# CD2-associated proteins in resting mouse CD4+ T cells: Strep-tagged CD2 pull-down vs untagged control

Primary CD4+ T cells came from knock-in mice whose endogenous CD2 carries a One-Strep-tag, and from wild-type mice. CD2 was purified on Strep-Tactin beads from unstimulated cells and eluted with biotin. Untagged wild-type cells were processed the same way to reveal proteins that stick to the beads without the bait. CD2 is an adhesion and costimulatory receptor on T cells; in mice its main ligand is CD48.

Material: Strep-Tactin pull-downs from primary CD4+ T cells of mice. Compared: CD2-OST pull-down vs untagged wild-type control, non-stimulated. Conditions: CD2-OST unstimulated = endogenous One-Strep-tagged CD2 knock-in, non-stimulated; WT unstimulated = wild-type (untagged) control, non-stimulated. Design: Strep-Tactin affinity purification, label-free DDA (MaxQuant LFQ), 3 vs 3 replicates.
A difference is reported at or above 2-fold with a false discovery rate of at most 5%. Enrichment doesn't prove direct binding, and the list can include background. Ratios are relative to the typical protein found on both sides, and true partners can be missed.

Of 464 proteins compared, 63 were enriched.

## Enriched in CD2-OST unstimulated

| symbol | protein id | protein | factor | consistent replicates |
| --- | --- | --- | --- | --- |
| Cd2 | P08920 | T-cell surface antigen CD2 | 1400x | 2/2 |
| Cse1l | Q9ERK4 | Exportin-2 | 30x | 2/2 |
| Gvin1 | Q80SU7 | Interferon-induced very large GTPase 1 | 24x | 3/3 |
| Cand1 | Q6ZQ38 | Cullin-associated NEDD8-dissociated protein 1 | 20x | 2/2 |
| Lrpprc | Q6PB66 | Leucine-rich PPR motif-containing protein, mitochondrial | 18x | 2/2 |
| Ecpas | Q6PDI5 | Proteasome adapter and scaffold protein ECM29 | 13x | 2/2 |
| Xpo1 | Q6P5F9 | Exportin-1 | 12x | 2/2 |
| Itgal | P24063 | Integrin alpha-L | 9.7x | 3/3 |
| Tnpo1 | Q8BFY9 | Transportin-1 | 9.1x | 2/2 |
| Gnb2 | P62880 | Guanine nucleotide-binding protein G(I)/G(S)/G(T) subunit beta-2 | 8.2x | 3/3 |
| Canx | P35564 | Calnexin | 8.1x | 3/3 |
| Ptprcap | Q64697 | Protein tyrosine phosphatase receptor type C-associated protein | 6.3x | 2/2 |
| Kpnb1 | P70168 | Importin subunit beta-1 | 5.7x | 3/3 |
| Tap2 | P36371 | Antigen peptide transporter 2 | 5.5x | 2/2 |
| Psmd12 | Q9D8W5 | 26S proteasome non-ATPase regulatory subunit 12 | 4.9x | 3/3 |
| Ptprc | P06800 | Receptor-type tyrosine-protein phosphatase C | 4.8x | 3/3 |
| Rab11b/Rab11a | P46638 | Ras-related protein Rab-11B | 4.7x | 3/3 |
| Vamp8 | O70404 | Vesicle-associated membrane protein 8 | 4.1x | 2/2 |
| Copb1 | Q9JIF7 | Coatomer subunit beta | 4.1x | 2/2 |
| Atp2a2 | O55143 | Sarcoplasmic/endoplasmic reticulum calcium ATPase 2 | 4x | 3/3 |
| Trap1 | Q9CQN1 | Heat shock protein 75 kDa, mitochondrial | 3.8x | 2/2 |
| Fmnl1 | Q9JL26 | Formin-like protein 1 | 3.7x | 2/2 |
| Cox4i1 | P19783 | Cytochrome c oxidase subunit 4 isoform 1, mitochondrial | 3.7x | 3/3 |
| Bsg | P18572 | Basigin | 3.6x | 3/3 |
| Itgb2 | P11835 | Integrin beta-2 | 3.6x | 3/3 |
| Hsp90b1 | P08113 | Endoplasmin | 3.5x | 3/3 |
| Atp1a1 | Q8VDN2 | Sodium/potassium-transporting ATPase subunit alpha-1 | 3.4x | 3/3 |
| Lman2 | Q9DBH5 | Vesicular integral-membrane protein VIP36 | 3.3x | 3/3 |
| Lck | P06240 | Proto-oncogene tyrosine-protein kinase LCK | 3.1x | 3/3 |
| Gnai2 | P08752 | Guanine nucleotide-binding protein G(i) subunit alpha-2 | 3x | 3/3 |
| Rpn1 | Q91YQ5 | Dolichyl-diphosphooligosaccharide--protein glycosyltransferase subunit 1 | 2.9x | 3/3 |
| Slc25a5 | P51881 | ADP/ATP translocase 2 | 2.9x | 3/3 |
| Psmc6 | P62334 | 26S proteasome regulatory subunit 10B | 2.8x | 3/3 |
| Tapbp | Q9R233 | Tapasin | 2.8x | 3/3 |
| Cd48 | Q3UK50 | CD48 antigen | 2.8x | 3/3 |
| Psmc1 | P62192 | 26S proteasome regulatory subunit 4 | 2.7x | 3/3 |
| Rab2a/Rab2b | P53994 | Ras-related protein Rab-2A | 2.7x | 3/3 |
| Slc25a3 | Q8VEM8 | Solute carrier family 25 member 3 | 2.7x | 3/3 |
| Tuba4a | P68368 | Tubulin alpha-4A chain | 2.7x | 3/3 |
| Igtp | Q9DCE9 | Immunity-related GTPase family M protein 3 | 2.6x | 3/3 |
| Spn | P15702 | Leukosialin | 2.6x | 3/3 |
| Ranbp1 | P34022 | Ran-specific GTPase-activating protein | 2.6x | 3/3 |
| Tmed2 | Q9R0Q3 | Transmembrane emp24 domain-containing protein 2 | 2.5x | 3/3 |
| H2-K1 | P01901 | H-2 class I histocompatibility antigen, K-B alpha chain | 2.5x | 3/3 |
| Ruvbl1 | P60122 | RuvB-like 1 | 2.5x | 3/3 |
| Tuba1b | P05213 | Tubulin alpha-1B chain | 2.4x | 3/3 |
| H2-D1 | P01899 | H-2 class I histocompatibility antigen, D-B alpha chain | 2.4x | 3/3 |
| Cd5 | P13379 | T-cell surface glycoprotein CD5 | 2.3x | 3/3 |
| Tubb5 | P99024 | Tubulin beta-5 chain | 2.3x | 3/3 |
| Psmc2 | P46471 | 26S proteasome regulatory subunit 7 | 2.2x | 3/3 |
| Rab7a | P51150 | Ras-related protein Rab-7a | 2.2x | 3/3 |
| Tubb4b/Tubb4a | P68372 | Tubulin beta-4B chain | 2.1x | 3/3 |
| Hsp90ab1 | P11499 | Heat shock protein HSP 90-beta | 2.1x | 3/3 |
| Clint1 | Q99KN9 | Clathrin interactor 1 | 2.1x | 3/3 |
| Stip1 | Q60864 | Stress-induced-phosphoprotein 1 | 2x | 3/3 |

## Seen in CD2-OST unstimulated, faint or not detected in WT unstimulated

| gene name | protein id | name | replicates detected |
| --- | --- | --- | --- |
| Ipo5 | Q8BKC5 | Importin-5 | 3/3 |
| Tmx1 | Q8VBT0 | Thioredoxin-related transmembrane protein 1 | 3/3 |
| Slc3a2 | P10852 | Amino acid transporter heavy chain SLC3A2 | 3/3 |
| Gcn1 | E9PVA8 | Stalled ribosome sensor GCN1 | 3/3 |
| Slc2a3 | P32037 | Solute carrier family 2, facilitated glucose transporter member 3 | 3/3 |
| Usp9x | P70398 | Ubiquitin carboxyl-terminal hydrolase 9X | 3/3 |
| Copa | Q8CIE6 | Coatomer subunit alpha | 3/3 |
| Sel1l | Q9Z2G6 | Protein sel-1 homolog 1 | 3/3 |

CD48, the mouse CD2 ligand, co-purifies with the bait, as do both subunits of the integrin LFA-1 (Itgal, Itgb2), the phosphatase CD45 (Ptprc) and its associated protein Ptprcap. Calnexin, endoplasmin and coatomer subunits point to CD2 still passing through the secretory pathway. Nuclear transport receptors such as exportins, importin beta-1 and transportin-1 are also enriched; these often appear as background in affinity purifications.